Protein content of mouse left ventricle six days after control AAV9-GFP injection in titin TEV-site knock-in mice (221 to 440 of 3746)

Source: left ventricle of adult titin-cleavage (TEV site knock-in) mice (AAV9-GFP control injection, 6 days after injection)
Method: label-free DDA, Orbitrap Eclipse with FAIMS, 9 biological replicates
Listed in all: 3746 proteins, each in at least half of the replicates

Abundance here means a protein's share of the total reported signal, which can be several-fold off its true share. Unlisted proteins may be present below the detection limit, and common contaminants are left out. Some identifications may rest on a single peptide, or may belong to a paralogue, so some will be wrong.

221. Opa1 [P58281] — 0.038%
222. Tln1 [P26039] — 0.038%
223. Hsd17b10 [Q99N15] — 0.038%
224. Tufm [Q8BFR5] — 0.038%
225. Ppp2r1a [Q76MZ3] — 0.037%
226. Mtx2 [O88441] — 0.037%
227. Mfap4 [Q9D1H9] — 0.037%
228. Lonp1 [Q8CGK3] — 0.036%
229. Col6a1 [Q04857] — 0.036%
230. Eci1 [A0A452J8A5] — 0.036%
231. Arid4b [A0A1Y7VIX3] — 0.036%
232. Hspb7 [P35385] — 0.036%
233. Gdi2 [Q61598] — 0.035%
234. Adss1 [P28650] — 0.035%
235. Acads [Q07417] — 0.035%
236. Flnc [Q8VHX6] — 0.034%
237. Ehd1 [Q9WVK4] — 0.034%
238. Ndufa5 [Q9CPP6] — 0.034%
239. Ndufb6 [Q3UIU2] — 0.034%
240. Ahnak [E9Q616] — 0.034%
241. Myh9 [Q8VDD5] — 0.033%
242. Samm50 [Q8BGH2] — 0.033%
243. Col6a2 [Q02788] — 0.033%
244. Ppa2 [Q91VM9] — 0.033%
245. Myh11 [A0A2R8VHF9] — 0.033%
246. Ywhae [P62259] — 0.032%
247. Acot13 [Q9CQR4] — 0.032%
248. Ndufa13 [Q9ERS2] — 0.032%
249. Ca2 [P00920] — 0.032%
250. Cox5b [P19536] — 0.032%
251. Cav1 [P49817] — 0.031%
252. Slc25a5 [P51881] — 0.031%
253. Csrp3 [P50462] — 0.031%
254. Pccb [E9Q1J7] — 0.031%
255. Ehd4 [Q9EQP2] — 0.03%
256. Anxa5 [P48036] — 0.03%
257. Ckb [Q04447] — 0.03%
258. Txn2 [G3UZY2] — 0.03%
259. Reps1 [F6R6F1] — 0.03%
260. Adprhl1 [A0A0N4SVK8] — 0.03%
261. Prdx2 [Q61171] — 0.029%
262. Tgm2 [P21981] — 0.029%
263. Msn [P26041] — 0.029%
264. Apobec2 [Q9WV35] — 0.029%
265. Gcdh [A0A0A0MQ68] — 0.029%
266. Pgm1 [Q9D0F9] — 0.029%
267. Eef1a1 [P10126] — 0.029%
268. Rpsa [P14206] — 0.028%
269. Dnm1l [Q8K1M6] — 0.028%
270. Coq8a [Q60936] — 0.028%
271. Tmod1 [P49813] — 0.028%
272. Ogdhl [B2RXT3] — 0.027%
273. Fth1 [P09528] — 0.027%
274. Hnrnpa3 [Q8BG05] — 0.027%
275. Ugp2 [Q91ZJ5] — 0.027%
276. Prdx1 [P35700] — 0.027%
277. Serpinh1 [P19324] — 0.027%
278. Ppp1cb [P62141] — 0.027%
279. Bckdhb [Q6P3A8] — 0.027%
280. Miga1 [Q4QQM5] — 0.026%
281. Esd [Q9R0P3] — 0.026%
282. Mug1 [P28665] — 0.026%
283. Capza2 [P47754] — 0.025%
284. Sptb [Q3UGX2] — 0.025%
285. Mpi [Q924M7] — 0.025%
286. Dpysl2 [O08553] — 0.025%
287. Atp1b1 [P14094] — 0.025%
288. Ces1c [P23953] — 0.025%
289. Acad12 [D3Z7X0] — 0.024%
290. Iars2 [Q8BIJ6] — 0.024%
291. Eif5a [P63242] — 0.024%
292. Gstm1 [P10649] — 0.024%
293. Hsp90b1 [P08113] — 0.024%
294. Letm1 [Q9Z2I0] — 0.023%
295. Lpl [P11152] — 0.023%
296. Selenbp1 [P17563] — 0.023%
297. Arf3 [P61205] — 0.023%
298. Ndufs7 [Q9DC70] — 0.023%
299. Uqcrb [Q9CQB4] — 0.023%
300. Suclg2 [Q9Z2I8] — 0.023%
301. Nmt1 [O70310] — 0.023%
302. Ptges2 [Q8BWM0] — 0.022%
303. Dbt [P53395] — 0.022%
304. Ivd [Q9JHI5] — 0.022%
305. Hspe1 [Q64433] — 0.022%
306. Gstp1 [A0A494B908] — 0.022%
307. Crat [H7BX88] — 0.022%
308. Pdia3 [P27773] — 0.022%
309. Coq9 [F6SFF5] — 0.022%
310. Mcee [Q9D1I5] — 0.022%
311. Ttr [P07309] — 0.022%
312. Ppia [P17742] — 0.021%
313. Acadsb [Q9DBL1] — 0.021%
314. Uqcr10 [Q8R1I1] — 0.021%
315. Mpc2 [Q9D023] — 0.021%
316. Glud1 [P26443] — 0.021%
317. Ogn [Q62000] — 0.021%
318. Apoo [Q9DCZ4] — 0.02%
319. Dbi [P31786] — 0.02%
320. Lamb1 [E9QN70] — 0.02%
321. Tpt1 [P63028] — 0.02%
322. Nampt [Q99KQ4] — 0.02%
323. Mccc1 [Q99MR8] — 0.019%
324. Me3 [Q8BMF3] — 0.019%
325. Cfl2 [P45591] — 0.019%
326. Ndufb11 [O09111] — 0.019%
327. Hibadh [Q99L13] — 0.019%
328. Cat [P24270] — 0.019%
329. Macrod1 [Q922B1] — 0.019%
330. Fgg [Q8VCM7] — 0.019%
331. Ndufb1 [P0DN34] — 0.018%
332. Hnrnpa2b1 [O88569] — 0.018%
333. Aifm1 [B1AU25] — 0.018%
334. Adsl [P54822] — 0.018%
335. Serpinb6 [Q60854] — 0.018%
336. Pcca [Q91ZA3] — 0.018%
337. Myl12a [Q6ZWQ9] — 0.018%
338. Bckdha [Q3U3J1] — 0.018%
339. Prelp [Q9JK53] — 0.018%
340. Myl7 [Q9QVP4] — 0.018%
341. Hspb6 [Q5EBG6] — 0.017%
342. Mpc1 [P63030] — 0.017%
343. Nutf2 [P61971] — 0.017%
344. Vwa8 [Q8CC88] — 0.017%
345. Arhgdia [Q99PT1] — 0.017%
346. Serpinc1 [P32261] — 0.017%
347. Calr [P14211] — 0.017%
348. Myl9 [Q9CQ19] — 0.017%
349. Acad9 [Q8JZN5] — 0.017%
350. Pkp2 [Q9CQ73] — 0.017%
351. Hk2 [O08528] — 0.017%
352. Coq6 [Q8R1S0] — 0.016%
353. Ndufa12 [Q7TMF3] — 0.016%
354. Mtnd1 [P03888] — 0.016%
355. Rpl7 [P14148] — 0.016%
356. Trap1 [Q9CQN1] — 0.016%
357. Tuba1c [P68373] — 0.016%
358. Hspb1 [P14602] — 0.016%
359. Mmut [P16332] — 0.016%
360. Synpo2l [D3YU08] — 0.016%
361. Gm27029 [A2A4P3] — 0.016%
362. Bcl2l13 [P59017] — 0.016%
363. Suclg1 [Q9WUM5] — 0.016%
364. Kng1 [O08677] — 0.016%
365. Jup [Q02257] — 0.015%
366. Comt [O88587] — 0.015%
367. Cavin4 [A2AMM0] — 0.015%
368. Usp47 [A0A1L1SV73] — 0.015%
369. Pgls [Q9CQ60] — 0.015%
370. Rack1 [P68040] — 0.015%
371. Lamc1 [F8VQJ3] — 0.015%
372. Ctnna1 [P26231] — 0.015%
373. Ndufb7 [Q9CR61] — 0.015%
374. Cfl1 [A0A494B9A7] — 0.015%
375. Mccc2 [Q3ULD5] — 0.015%
376. Cand2 [Q6ZQ73] — 0.015%
377. Isoc2a [P85094] — 0.015%
378. Sdhc [F8WGB3] — 0.015%
379. Spta1 [P08032] — 0.015%
380. Ftl1 [A0A1B0GR60] — 0.014%
381. Ppp2cb [P62715] — 0.014%
382. Clybl [Q8R4N0] — 0.014%
383. H2az2 [Q3THW5] — 0.014%
384. Fabp4 [P04117] — 0.014%
385. Afg3l2 [Q8JZQ2] — 0.014%
386. Lamb2 [Q61292] — 0.014%
387. Rtn4ip1 [A0A0R4J0S3] — 0.014%
388. Hk1 [G3UVV4] — 0.014%
389. Capns1 [O88456] — 0.014%
390. Vdac3 [J3QMG3] — 0.014%
391. Cyb5r3 [Q9DCN2] — 0.014%
392. Nebl [B7ZCI2] — 0.013%
393. Dct [P29812] — 0.013%
394. Itgb1 [P09055] — 0.013%
395. Tln2 [A0A1L1SQ51] — 0.013%
396. Cdh13 [Q9WTR5] — 0.013%
397. Pdlim5 [D9J301] — 0.013%
398. Myl6 [Q60605] — 0.013%
399. Ndufc2 [Q9CQ54] — 0.013%
400. Eef1g [Q9D8N0] — 0.013%
401. Pitrm1 [Q8K411] — 0.013%
402. Glo1 [Q9CPU0] — 0.013%
403. Rpl10 [I7HLV2] — 0.013%
404. Dpt [Q9QZZ6] — 0.013%
405. Ppif [Q99KR7] — 0.013%
406. Slc2a4 [P14142] — 0.013%
407. Pdia6 [Q3TML0] — 0.013%
408. Fgb [Q8K0E8] — 0.013%
409. Xirp1 [A0A571BDS0] — 0.013%
410. Rps7 [P62082] — 0.012%
411. Mtch2 [Q791V5] — 0.012%
412. Hdhd2 [Q3UGR5] — 0.012%
413. Gbe1 [Q9D6Y9] — 0.012%
414. Vps35 [Q9EQH3] — 0.012%
415. Rras [P10833] — 0.012%
416. Dstn [Q9R0P5] — 0.012%
417. Cp [G3X8Q5] — 0.012%
418. Ube2d3 [P61079] — 0.012%
419. Cct2 [P80314] — 0.012%
420. Septin7 [E9Q1G8] — 0.012%
421. Hsp90aa1 [P07901] — 0.012%
422. Itga7 [G3X9Q1] — 0.012%
423. Slirp [Q9D8T7] — 0.012%
424. Ube2l3 [A0A338P786] — 0.012%
425. Dhx30 [A0A0G2JGL8] — 0.012%
426. Akr1b10 [G5E895] — 0.012%
427. Eprs1 [Q8CGC7] — 0.012%
428. Gnb2 [E9QKR0] — 0.012%
429. Nceh1 [Q8BLF1] — 0.012%
430. Bdh1 [Q80XN0] — 0.012%
431. Hnrnpu [Q8VEK3] — 0.012%
432. Dhrs4 [Q99LB2] — 0.012%
433. Pmpca [Q9DC61] — 0.012%
434. H2ac21 [Q64522] — 0.012%
435. Hspa4 [Q3U2G2] — 0.012%
436. Ak3 [Q9WTP7] — 0.012%
437. Bag3 [Q9JLV1] — 0.012%
438. Calu [Q6XLQ8] — 0.011%
439. Micos13 [Q8R404] — 0.011%
440. Mgst3 [Q9CPU4] — 0.011%